== Glycine (entries 1 to 227 of 683) ==

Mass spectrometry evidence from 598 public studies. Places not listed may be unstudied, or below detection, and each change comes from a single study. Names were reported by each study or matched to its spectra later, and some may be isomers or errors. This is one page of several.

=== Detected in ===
• blood plasma (Homo sapiens); 61 studies
• liver (Mus musculus); 37 studies
• blood serum (Mus musculus); 31 studies
• blood serum (Homo sapiens); 30 studies
• blood plasma (Mus musculus); 24 studies
• heart (Mus musculus); 17 studies
• urine (Homo sapiens); 15 studies
• feces (Homo sapiens); 13 studies
• kidney (Mus musculus); 11 studies
• skeletal muscle (Mus musculus); 9 studies
• cultured cells (Escherichia coli); 8 studies
• cecal contents (Mus musculus); 8 studies
• liver (Rattus norvegicus); 8 studies
• K562 cells (Homo sapiens); 7 studies
• lung (Mus musculus); 7 studies
• gastrocnemius muscle (Mus musculus); 7 studies
• feces (Mus musculus); 7 studies
• bone marrow-derived macrophages (Mus musculus); 7 studies
• cerebrospinal fluid (Homo sapiens); 6 studies
• MCF-7 cells (Homo sapiens); 6 studies
• brain (Mus musculus); 6 studies
• hippocampus (Mus musculus); 6 studies
• blood plasma (Rattus norvegicus); 6 studies
• cultured cells (Saccharomyces cerevisiae); 6 studies
• liver (Homo sapiens); 5 studies
• MDA-MB-231 cells (Homo sapiens); 5 studies
• left ventricle (Homo sapiens); 4 studies
• CD8+ T cells (Mus musculus); 4 studies
• cerebrospinal fluid (Mus musculus); 4 studies
• spleen (Mus musculus); 4 studies
• heart (Rattus norvegicus); 4 studies
• blood serum (Rattus norvegicus); 4 studies
• feces (microbial community with Homo sapiens); 4 studies
• skeletal muscle (Bos taurus); 3 studies
• whole body (Drosophila melanogaster); 3 studies
• U2OS cells (Homo sapiens); 3 studies
• red blood cells (Homo sapiens); 3 studies
• HEK293T cells (Homo sapiens); 3 studies
• HEK293 cells (Homo sapiens); 3 studies
• leaf (Lactuca sativa); 3 studies
• retina (Mus musculus); 3 studies
• quadriceps muscle (Mus musculus); 3 studies
• urine (Mus musculus); 3 studies
• cecum (Mus musculus); 3 studies
• cortex (Mus musculus); 3 studies
• hippocampus (Rattus norvegicus); 3 studies
• cultured cells (Streptococcus mutans); 3 studies
• shoot (Arabidopsis thaliana); 2 studies
• leaf (Arabidopsis thaliana); 2 studies
• root (Arabidopsis thaliana); 2 studies
• uterine fluid (Bos taurus); 2 studies
• blood serum (Canis lupus familiaris); 2 studies
• liver (Danio rerio); 2 studies
• head (Drosophila melanogaster); 2 studies
• cultured cells (Fusobacterium nucleatum); 2 studies
• breast cancer cell lines (Homo sapiens); 2 studies
• kidney cancer cell lines (Homo sapiens); 2 studies
• liver cancer cell lines (Homo sapiens); 2 studies
• prostate cancer cell lines (Homo sapiens); 2 studies
• MDA-MB-468 cells (Homo sapiens); 2 studies
• AML cell lines (Homo sapiens); 2 studies
• saliva (Homo sapiens); 2 studies
• vitreous humor (Homo sapiens); 2 studies
• breast milk (Homo sapiens); 2 studies
• PC-3 cells (Homo sapiens); 2 studies
• multiple myeloma cells (Homo sapiens); 2 studies
• platelets (Homo sapiens); 2 studies
• CAR T cells (Homo sapiens); 2 studies
• HT-1080 cells (Homo sapiens); 2 studies
• blood (Homo sapiens); 2 studies
• right ventricle (Homo sapiens); 2 studies
• cerebellum (Homo sapiens); 2 studies
• A549 cells (Homo sapiens); 2 studies
• SEM cells (Homo sapiens); 2 studies
• embryo (Hordeum vulgare); 2 studies
• cecal contents (Mesocricetus auratus); 2 studies
• soleus muscle (Mus musculus); 2 studies
• blood (Mus musculus); 2 studies
• heart ventricle (Mus musculus); 2 studies
• CD4+ T cells (Mus musculus); 2 studies
• peritoneal macrophages (Mus musculus); 2 studies
• colon (Mus musculus); 2 studies
• cerebral cortex (Mus musculus); 2 studies
• microglia (Mus musculus); 2 studies
• colon contents (Mus musculus); 2 studies
• frontal cortex (Mus musculus); 2 studies
• right ventricle (Rattus norvegicus); 2 studies
• cultured cells (Salmonella enterica); 2 studies
• cultured cells (Staphylococcus aureus); 2 studies
• leaf (Zea mays); 2 studies
• feces (microbial community with Mus musculus); 2 studies
• seawater (microbial community); 2 studies
• cultured cells (Acinetobacter johnsonii); 1 study
• cultured cells (Acinetobacter radioresistens); 1 study
• eggs (Aedes albopictus); 1 study
• edible part (Allium cepa); 1 study
• bulb (Allium sativum); 1 study
• whole animal (Aphaenogaster picea); 1 study
• gut (Apis mellifera); 1 study
• brain (Apis mellifera); 1 study
• seedling (Arabidopsis thaliana); 1 study
• seedling shoots (Arabidopsis thaliana); 1 study
• inflorescence (Arabidopsis thaliana); 1 study
• cultured cells (Aurantiochytrium limacinum); 1 study
• cultured cells (Auxenochlorella protothecoides); 1 study
• cultured cells (Bacillus subtilis); 1 study
• cultured cells (Beauveria bassiana); 1 study
• edible part (Beta vulgaris); 1 study
• blood serum (Bos indicus); 1 study
• blood serum (Bos taurus); 1 study
• blood plasma (Bos taurus); 1 study
• hypocotyl explant (Brassica napus); 1 study
• leaf (Brassica nigra); 1 study
• cultured cells (Breviolum minutum); 1 study
• whole animal (Caenorhabditis elegans); 1 study
• cultured cells (Candida albicans); 1 study
• duodenum (Canis lupus familiaris); 1 study
• ileum (Canis lupus familiaris); 1 study
• biceps femoris muscle (Canis lupus familiaris); 1 study
• long digital extensor muscle (Canis lupus familiaris); 1 study
• MDCK cells (Canis lupus familiaris); 1 study
• feces (Canis lupus familiaris); 1 study
• blood plasma (Capra hircus); 1 study
• milk (Capra hircus); 1 study
• edible part (Capsicum annuum); 1 study
• whole larvae (Centroptilum triangulifer); 1 study
• cultured cells (Chlamydomonas reinhardtii); 1 study
• larva (Danio rerio); 1 study
• embryo (Danio rerio); 1 study
• brain (Danio rerio); 1 study
• eye (Danio rerio); 1 study
• fin (Danio rerio); 1 study
• heart (Danio rerio); 1 study
• intestine (Danio rerio); 1 study
• muscle (Danio rerio); 1 study
• blood serum (Danio rerio); 1 study
• larva (Drosophila melanogaster); 1 study
• whole body (Drosophila pseudoobscura); 1 study
• whole body (Drosophila sechellia); 1 study
• whole body (Drosophila simulans); 1 study
• larva (Duponchelia fovealis); 1 study
• larva (Duponchelia fovealis with Beauveria bassiana); 1 study
• cultured cells (Eggerthella lenta); 1 study
• fruit (Eriobotrya japonica); 1 study
• feces (Felis catus); 1 study
• edible part (Fragaria x ananassa); 1 study
• fruit (Fragaria x ananassa); 1 study
• cultured cells (Fragilariopsis cylindrus); 1 study
• edible part (Glycine max); 1 study
• cultured cells (Haemophilus influenzae); 1 study
• latex (Hevea brasiliensis); 1 study
• autonomic ganglia cancer cell lines (Homo sapiens); 1 study
• biliary tract cancer cell lines (Homo sapiens); 1 study
• bone cancer cell lines (Homo sapiens); 1 study
• central nervous system cancer cell lines (Homo sapiens); 1 study
• endometrium cancer cell lines (Homo sapiens); 1 study
• haematopoietic and lymphoid cancer cell lines (Homo sapiens); 1 study
• large intestine cancer cell lines (Homo sapiens); 1 study
• lung cancer cell lines (Homo sapiens); 1 study
• esophagus cancer cell lines (Homo sapiens); 1 study
• ovary cancer cell lines (Homo sapiens); 1 study
• pancreas cancer cell lines (Homo sapiens); 1 study
• pleura cancer cell lines (Homo sapiens); 1 study
• salivary gland cancer cell lines (Homo sapiens); 1 study
• skin cancer cell lines (Homo sapiens); 1 study
• soft tissue cancer cell lines (Homo sapiens); 1 study
• stomach cancer cell lines (Homo sapiens); 1 study
• thyroid cancer cells (Homo sapiens); 1 study
• upper aerodigestive tract cancer cell lines (Homo sapiens); 1 study
• urinary tract cancer cells (Homo sapiens); 1 study
• pancreas (Homo sapiens); 1 study
• scalp (Homo sapiens); 1 study
• armpit skin surface (Homo sapiens); 1 study
• sputum (Homo sapiens); 1 study
• prostate (Homo sapiens); 1 study
• bone marrow plasma (Homo sapiens); 1 study
• HT-29 cells (Homo sapiens); 1 study
• skeletal muscle (Homo sapiens); 1 study
• HepG2 cells (Homo sapiens); 1 study
• B-cell ALL cell lines (Homo sapiens); 1 study
• B-cell lymphoma cell lines (Homo sapiens); 1 study
• CML cell lines (Homo sapiens); 1 study
• Ewing sarcoma cell lines (Homo sapiens); 1 study
• T-cell ALL cell lines (Homo sapiens); 1 study
• T-cell lymphoma cell lines (Homo sapiens); 1 study
• bile duct cancer cell lines (Homo sapiens); 1 study
• chondrosarcoma cell lines (Homo sapiens); 1 study
• colorectal cancer cell lines (Homo sapiens); 1 study
• endometrial cancer cell lines (Homo sapiens); 1 study
• esophageal cancer cell lines (Homo sapiens); 1 study
• giant cell tumor cells (Homo sapiens); 1 study
• glioma cells (Homo sapiens); 1 study
• other leukemia cell lines (Homo sapiens); 1 study
• NSCLC cell lines (Homo sapiens); 1 study
• small cell lung cancer cells (Homo sapiens); 1 study
• Burkitt lymphoma cell lines (Homo sapiens); 1 study
• diffuse large B-cell lymphoma cell lines (Homo sapiens); 1 study
• Hodgkin lymphoma cell lines (Homo sapiens); 1 study
• medulloblastoma cell lines (Homo sapiens); 1 study
• melanoma cell lines (Homo sapiens); 1 study
• mesothelioma cell lines (Homo sapiens); 1 study
• neuroblastoma cell lines (Homo sapiens); 1 study
• osteosarcoma cell lines (Homo sapiens); 1 study
• ovarian cancer cell lines (Homo sapiens); 1 study
• pancreatic cancer cell lines (Homo sapiens); 1 study
• skin fibroblasts (Homo sapiens); 1 study
• foreskin (Homo sapiens); 1 study
• blood serum (Homo sapiens with Plasmodium falciparum); 1 study
• feces (Homo sapiens with microbial community); 1 study
• fibroblasts (Homo sapiens); 1 study
• OVCAR-8 cells (Homo sapiens); 1 study
• NCI/ADR-RES cells (Homo sapiens); 1 study
• jejunum lumen (Homo sapiens); 1 study
• 8988T cells (Homo sapiens); 1 study
• melanoma xenograft tumor (Homo sapiens with Mus musculus); 1 study
• HK-2 cells (Homo sapiens); 1 study
• 786-O cells (Homo sapiens); 1 study
• 786-M1A cells (Homo sapiens); 1 study
• 786-M2A cells (Homo sapiens); 1 study
• HOG cells (Homo sapiens); 1 study
• midbrain organoids (Homo sapiens); 1 study
• neutrophils (Homo sapiens); 1 study
• thyroid (Homo sapiens); 1 study
• hPSC-derived Schwann cells (Homo sapiens); 1 study
• fallopian tube epithelial cells (Homo sapiens); 1 study
• ovarian cancer cells (Homo sapiens); 1 study
• BIN-67 cells (Homo sapiens); 1 study